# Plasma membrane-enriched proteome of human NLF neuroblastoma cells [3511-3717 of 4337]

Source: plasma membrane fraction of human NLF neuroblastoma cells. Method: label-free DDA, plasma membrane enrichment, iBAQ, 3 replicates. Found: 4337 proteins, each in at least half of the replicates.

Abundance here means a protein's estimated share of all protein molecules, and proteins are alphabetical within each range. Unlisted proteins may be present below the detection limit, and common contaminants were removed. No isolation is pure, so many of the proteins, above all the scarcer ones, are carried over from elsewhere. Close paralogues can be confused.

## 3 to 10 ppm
• AAMDC (Mth938 domain-containing protein) — known location: cytoplasm
• ABCC5 (ATP-binding cassette sub-family C member 5) — known location: basolateral cell membrane and Golgi
• ABCG1 (ATP-binding cassette sub-family G member 1) — known location: endoplasmic reticulum and Golgi
• ACBD5 (Acyl-CoA-binding domain-containing protein 5) — known location: peroxisome
• ADGRL3 (Adhesion G protein-coupled receptor L3) — known location: cell membrane and postsynaptic cell membrane
• ALKBH2 (DNA oxidative demethylase ALKBH2) — known location: nucleus and nucleolus
• AMOT (Angiomotin) — known location: cell junction and tight junction
• ANGPTL2 (Angiopoietin-related protein 2) — known location: secreted
• ANK2 (Ankyrin-2) — known location: cytoplasm and cytoskeleton
• ARHGEF28 (Rho guanine nucleotide exchange factor 28) — known location: cytoplasm and cell membrane
• ARIH2 (E3 ubiquitin-protein ligase ARIH2) — known location: nucleus and cytoplasm
• B4GALNT1 (Beta-1,4 N-acetylgalactosaminyltransferase 1) — known location: Golgi
• BABAM2 (BRISC and BRCA1-A complex member 2) — known location: cytoplasm and nucleus
• BICD2 (Protein bicaudal D homolog 2) — known location: Golgi and cytoplasm
• BRD3 (Bromodomain-containing protein 3) — known location: nucleus and chromosome
• C11orf96 (Uncharacterized protein C11orf96) — known location: cytoplasm
• CDC23 (Cell division cycle protein 23 homolog)
• CDC42EP4 (Cdc42 effector protein 4) — known location: endomembrane system and cytoplasm
• CDK2 (Cyclin-dependent kinase 2) — known location: cytoplasm and cytoskeleton
• CERS4 (Ceramide synthase 4) — known location: endoplasmic reticulum
• CHST3 (Carbohydrate sulfotransferase 3) — known location: Golgi
• CNOT3 (CCR4-NOT transcription complex subunit 3) — known location: cytoplasm and nucleus
• CRNKL1 (Crooked neck-like protein 1) — known location: nucleus
• CSNK1D (Casein kinase I isoform delta) — known location: cytoplasm and nucleus
• CTPS2 (CTP synthase 2)
• CUL4A (Cullin-4A)
• DCTN3 (Dynactin subunit 3) — known location: cytoplasm and cytoskeleton
• DDX50 (ATP-dependent RNA helicase DDX50) — known location: nucleus and nucleolus
• DENND10P1/DENND10 (Putative DENN domain-containing protein 10 B) — known location: late endosome
• DIS3 (Exosome complex exonuclease RRP44) — known location: cytoplasm and nucleus
• DNAJB6 (DnaJ homolog subfamily B member 6) — known location: cytoplasm and perinuclear region
• DNM1 (Dynamin-1) — known location: cell membrane and membrane
• DNMT1 (DNA (cytosine-5)-methyltransferase 1) — known location: nucleus
• DNTTIP2 (Deoxynucleotidyltransferase terminal-interacting protein 2) — known location: nucleus and nucleolus
• DOCK6 (Dedicator of cytokinesis protein 6) — known location: cytoplasm and perinuclear region
• DPF2 (Zinc finger protein ubi-d4) — known location: nucleus and cytoplasm
• DVL2 (Segment polarity protein dishevelled homolog DVL-2) — known location: cell membrane and cytoplasm
• EPS15 (Epidermal growth factor receptor substrate 15) — known location: cytoplasm and cell membrane
• ERMP1 (Endoplasmic reticulum metallopeptidase 1) — known location: endoplasmic reticulum
• EXOSC7 (Exosome complex component RRP42) — known location: nucleus and nucleolus
• EZH2 (Histone-lysine N-methyltransferase EZH2) — known location: nucleus
• F8A1 (40-kDa huntingtin-associated protein) — known location: cytoplasm and nucleus
• FAM120A (Constitutive coactivator of PPAR-gamma-like protein 1) — known location: cytoplasm and cell membrane
• FGFRL1 (Fibroblast growth factor receptor-like 1) — known location: membrane
• FLII (Protein flightless-1 homolog) — known location: nucleus and cytoplasm
• FOXRED1 (FAD-dependent oxidoreductase domain-containing protein 1) — known location: mitochondrion
• GATD3 (Glutamine amidotransferase-like class 1 domain-containing protein 3, mitochondrial) — known location: mitochondrion
• GDE1 (Glycerophosphodiester phosphodiesterase 1) — known location: cell membrane and cytoplasmic vesicle membrane
• GIT2 (ARF GTPase-activating protein GIT2)
• GLMN (Glomulin)
• GLTP (Glycolipid transfer protein) — known location: cytoplasm
• GPR158 (Metabotropic glycine receptor) — known location: cell membrane and postsynaptic cell membrane
• GPR180 (Integral membrane protein GPR180) — known location: membrane
• GPR50 (Melatonin-related receptor) — known location: cell membrane and postsynaptic density
• GRAMD1A (Protein Aster-A) — known location: endoplasmic reticulum and cell membrane
• GRM8 (Metabotropic glutamate receptor 8) — known location: cell membrane
• GRWD1 (Glutamate-rich WD repeat-containing protein 1) — known location: nucleus and nucleolus
• GSK3A (Glycogen synthase kinase-3 alpha)
• GTF2B (Transcription initiation factor IIB) — known location: nucleus and chromosome
• GTF3C2 (General transcription factor 3C polypeptide 2) — known location: nucleus
• GTPBP1 (GTP-binding protein 1) — known location: cytoplasm
• GUCY1B1 (Guanylate cyclase soluble subunit beta-1) — known location: cytoplasm
• HACL1 (2-hydroxyacyl-CoA lyase 1) — known location: peroxisome
• HBS1L (HBS1-like protein) — known location: cytoplasm
• HEG1 (Protein HEG homolog 1) — known location: cell membrane and cell junction
• HPSE (Heparanase) — known location: lysosome and secreted
• HVCN1 (Voltage-gated hydrogen channel 1) — known location: cell membrane and apical cell membrane
• IK (Protein Red) — known location: nucleus and nucleoplasm
• IRS2 (Insulin receptor substrate 2) — known location: cytoplasm and cytosol
• ISYNA1 (Inositol-3-phosphate synthase 1) — known location: cytoplasm
• ITGA9 (Integrin alpha-9) — known location: membrane
• ITGB1BP1 (Integrin beta-1-binding protein 1) — known location: nucleus and cytoplasm
• KLHDC8B (Kelch domain-containing protein 8B) — known location: cytoplasm and midbody
• LONP2 (Lon protease homolog 2, peroxisomal) — known location: peroxisome
• LOXL2 (Lysyl oxidase homolog 2) — known location: secreted and extracellular space
• LZTS1 (Leucine zipper putative tumor suppressor 1) — known location: cytoplasm and cell membrane
• MAP7D1 (MAP7 domain-containing protein 1) — known location: cytoplasm and cytoskeleton
• MED23 (Mediator of RNA polymerase II transcription subunit 23) — known location: nucleus
• MFSD9 (Major facilitator superfamily domain-containing protein 9) — known location: membrane
• MMS19 (MMS19 nucleotide excision repair protein homolog) — known location: nucleus and cytoplasm
• MPHOSPH10 (U3 small nucleolar ribonucleoprotein protein MPP10) — known location: nucleus and nucleolus
• MRPS18A (Large ribosomal subunit protein mL66) — known location: mitochondrion
• MRPS34 (Small ribosomal subunit protein mS34) — known location: mitochondrion
• MTCL3 (Microtubule cross-linking factor 3) — known location: membrane
• MTREX (Exosome RNA helicase MTR4) — known location: nucleus and nucleoplasm
• NDFIP2 (NEDD4 family-interacting protein 2) — known location: endosome membrane and Golgi
• NELFB (Negative elongation factor B) — known location: nucleus
• NEU3 (Sialidase-3) — known location: cell membrane and membrane
• NLN (Neurolysin, mitochondrial) — known location: mitochondrion and cytoplasm
• NPM3 (Nucleoplasmin-3) — known location: nucleus and nucleolus
• NUMBL (Numb-like protein) — known location: cytoplasm
• OSBPL3 (Oxysterol-binding protein-related protein 3) — known location: endoplasmic reticulum and cytoplasm
• OSTF1 (Osteoclast-stimulating factor 1) — known location: cytoplasm
• PBDC1 (Protein PBDC1)
• PCDH10 (Protocadherin-10) — known location: cell membrane
• PCDH18 (Protocadherin-18) — known location: cell membrane
• PDCD11 (Protein RRP5 homolog) — known location: nucleus and nucleolus
• PDZD8 (PDZ domain-containing protein 8) — known location: endoplasmic reticulum
• PGM1 (Phosphoglucomutase-1) — known location: cytoplasm
• PIGH (Phosphatidylinositol N-acetylglucosaminyltransferase subunit H) — known location: cytoplasm
• PKD2 (Polycystin-2) — known location: cell projection and cilium membrane
• PLRG1 (Pleiotropic regulator 1) — known location: nucleus
• PLS1 (Plastin-1) — known location: cytoplasm and cell projection
• PM20D2 (Xaa-Arg dipeptidase)
• POLR1B (DNA-directed RNA polymerase I subunit RPA2) — known location: nucleus and nucleolus
• POLR2A (DNA-directed RNA polymerase II subunit RPB1) — known location: nucleus and cytoplasm
• POMT1 (Protein O-mannosyl-transferase 1) — known location: endoplasmic reticulum
• PRKAB2 (5'-AMP-activated protein kinase subunit beta-2)
• PRPF38B (Pre-mRNA-splicing factor 38B) — known location: nucleus
• PRPSAP2 (Phosphoribosyl pyrophosphate synthase-associated protein 2)
• PRUNE1 (Exopolyphosphatase PRUNE1) — known location: cytoplasm and nucleus
• PTPRD (Receptor-type tyrosine-protein phosphatase delta) — known location: membrane
• RAB11FIP2 (Rab11 family-interacting protein 2) — known location: cell projection and phagocytic cup
• RAB3GAP1 (Rab3 GTPase-activating protein catalytic subunit) — known location: cytoplasm and endoplasmic reticulum
• RAD21 (Double-strand-break repair protein rad21 homolog) — known location: nucleus and chromosome
• RANBP9 (Ran-binding protein 9) — known location: cytoplasm and nucleus
• RBM15 (RNA-binding protein 15) — known location: nucleus and nucleoplasm
• RNASET2 (Ribonuclease T2) — known location: secreted and lysosome
• ROR1 (Inactive tyrosine-protein kinase transmembrane receptor ROR1) — known location: membrane and cell projection
• SEC31A (Protein transport protein Sec31A) — known location: cytoplasm and cytoplasmic vesicle
• SEMA4B (Semaphorin-4B) — known location: membrane
• SH3GLB2 (Endophilin-B2) — known location: cytoplasm
• SLC18A3 (Vesicular acetylcholine transporter) — known location: cytoplasmic vesicle and secretory vesicle
• SLC25A19 (Mitochondrial thiamine pyrophosphate carrier) — known location: mitochondrion
• SMAD4 (Mothers against decapentaplegic homolog 4) — known location: cytoplasm and nucleus
• SMC1A (Structural maintenance of chromosomes protein 1A) — known location: nucleus and chromosome
• SMG9 (Nonsense-mediated mRNA decay factor SMG9)
• SMIM7 (Small integral membrane protein 7) — known location: membrane
• SNX14 (Sorting nexin-14) — known location: lysosome and late endosome membrane
• STC2 (Stanniocalcin-2) — known location: secreted
• STK10 (Serine/threonine-protein kinase 10) — known location: cell membrane
• SUCO (SUN domain-containing ossification factor) — known location: rough endoplasmic reticulum membrane
• SUGP2 (SURP and G-patch domain-containing protein 2) — known location: nucleus
• TAOK2 (Serine/threonine-protein kinase TAO2) — known location: cytoplasmic vesicle membrane and cytoplasm
• TFB1M (Dimethyladenosine transferase 1, mitochondrial) — known location: mitochondrion
• THOC7 (THO complex subunit 7) — known location: cytoplasm and nucleus
• TKFC (Triokinase/FMN cyclase)
• TMOD2 (Tropomodulin-2) — known location: cytoplasm and cytoskeleton
• TOP2A (DNA topoisomerase 2-alpha) — known location: cytoplasm and nucleus
• TRIM65 (E3 ubiquitin-protein ligase TRIM65) — known location: cytoplasm
• TWF1 (Twinfilin-1) — known location: cytoplasm and cytoskeleton
• TXNDC16 (Thioredoxin domain-containing protein 16) — known location: secreted and endoplasmic reticulum
• U2SURP (U2 snRNP-associated SURP motif-containing protein) — known location: nucleus
• UBA3 (NEDD8-activating enzyme E1 catalytic subunit)
• UBE2O ((E3-independent) E2 ubiquitin-conjugating enzyme) — known location: cytoplasm and nucleus
• UBE2Z (Ubiquitin-conjugating enzyme E2 Z) — known location: cytoplasm and nucleus
• UBQLN4 (Ubiquilin-4) — known location: nucleus and cytoplasm
• UNC45A (Protein unc-45 homolog A) — known location: cytoplasm and perinuclear region
• USP33 (Ubiquitin carboxyl-terminal hydrolase 33) — known location: cytoplasm and perinuclear region
• USP8 (Ubiquitin carboxyl-terminal hydrolase 8) — known location: cytoplasm and nucleus
• UTP15 (U3 small nucleolar RNA-associated protein 15 homolog) — known location: nucleus and nucleolus
• VPS25 (Vacuolar protein-sorting-associated protein 25) — known location: cytoplasm and endosome membrane
• VPS51 (Vacuolar protein sorting-associated protein 51 homolog) — known location: Golgi and recycling endosome
• WDR75 (WD repeat-containing protein 75) — known location: nucleus and nucleolus
• XKR5 (XK-related protein 5) — known location: cell membrane
• XPOT (Exportin-T) — known location: nucleus and cytoplasm
• ZFP30/ZFP82/ZFP14/… (Zinc finger protein 30 homolog) — known location: nucleus

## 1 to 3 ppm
• AKAP5 (A-kinase anchor protein 5) — known location: postsynaptic recycling endosome membrane and cell projection
• ATAD2 (ATPase family AAA domain-containing protein 2) — known location: nucleus
• BCAM (Basal cell adhesion molecule) — known location: cell membrane
• CAMK4 (Calcium/calmodulin-dependent protein kinase type IV) — known location: cytoplasm and nucleus
• CBL (E3 ubiquitin-protein ligase CBL) — known location: cytoplasm and cell membrane
• CDH11 (Cadherin-11) — known location: cell membrane
• COL2A1 (Collagen alpha-1(II) chain) — known location: secreted and extracellular space
• DAB2IP (Disabled homolog 2-interacting protein) — known location: cytoplasm and cell membrane
• ERI3 (ERI1 exoribonuclease 3)
• FAM114A2 (Protein FAM114A2)
• HDHD5 (Haloacid dehalogenase-like hydrolase domain-containing 5)
• HLA-C (HLA class I histocompatibility antigen, C alpha chain) — known location: cell membrane and endoplasmic reticulum
• INTS3 (Integrator complex subunit 3) — known location: nucleus and cytoplasm
• KTI12 (Protein KTI12 homolog)
• LARP7 (La-related protein 7) — known location: nucleus and nucleoplasm
• LMO7 (LIM domain only protein 7)
• MOSPD2 (Motile sperm domain-containing protein 2) — known location: endoplasmic reticulum
• NAE1 (NEDD8-activating enzyme E1 regulatory subunit) — known location: cell membrane
• OGFR (Opioid growth factor receptor) — known location: cytoplasm and nucleus
• OSBPL9 (Oxysterol-binding protein-related protein 9) — known location: late endosome membrane and Golgi
• PCYT2 (Ethanolamine-phosphate cytidylyltransferase)
• PDLIM5 (PDZ and LIM domain protein 5) — known location: postsynaptic density and presynapse
• PHYHIPL (Phytanoyl-CoA hydroxylase-interacting protein-like)
• PIGG (GPI ethanolamine phosphate transferase 2, catalytic subunit) — known location: endoplasmic reticulum
• PIK3R4 (Phosphoinositide 3-kinase regulatory subunit 4) — known location: late endosome and cytoplasmic vesicle
• PINX1 (PIN2/TERF1-interacting telomerase inhibitor 1) — known location: nucleus and nucleolus
• POLR3D (DNA-directed RNA polymerase III subunit RPC4) — known location: nucleus
• POM121C (Nuclear envelope pore membrane protein POM 121C) — known location: nucleus and nuclear pore complex
• PPP4R1 (Serine/threonine-protein phosphatase 4 regulatory subunit 1)
• PRPF31 (U4/U6 small nuclear ribonucleoprotein Prp31) — known location: nucleus and cajal body
• PRPF40A (Pre-mRNA-processing factor 40 homolog A) — known location: nucleus
• PTPN23 (Tyrosine-protein phosphatase non-receptor type 23) — known location: nucleus and cytoplasm
• PUM1 (Pumilio homolog 1) — known location: cytoplasm and p-body
• RAB5A (Ras-related protein Rab-5A) — known location: cell membrane and early endosome membrane
• RASA2 (Ras GTPase-activating protein 2) — known location: cytoplasm and perinuclear region
• RFC1 (Replication factor C subunit 1) — known location: nucleus
• RNF214 (RING finger protein 214)
• RPS6KA1 (Ribosomal protein S6 kinase alpha-1) — known location: nucleus and cytoplasm
• SAAL1 (Protein SAAL1) — known location: nucleus
• SART3 (Spliceosome associated factor 3, U4/U6 recycling protein) — known location: nucleus and nucleoplasm
• SCN9A (Sodium channel protein type 9 subunit alpha) — known location: cell membrane and cell projection
• SLC25A51 (Mitochondrial nicotinamide adenine dinucleotide transporter SLC25A51) — known location: mitochondrion
• SNX9 (Sorting nexin-9) — known location: cytoplasmic vesicle membrane and cell membrane
• SPC24 (Kinetochore protein Spc24) — known location: nucleus and chromosome
• TIAL1 (Nucleolysin TIAR) — known location: nucleus and cytoplasm
• TJP2 (Tight junction protein 2) — known location: cell junction and adherens junction
• TMEM201 (Transmembrane protein 201) — known location: nucleus and cytoplasm
• TMEM44 (Transmembrane protein 44) — known location: membrane
• VPS35L (VPS35 endosomal protein-sorting factor-like) — known location: membrane and endosome
• WBP11 (WW domain-binding protein 11) — known location: nucleus and cytoplasm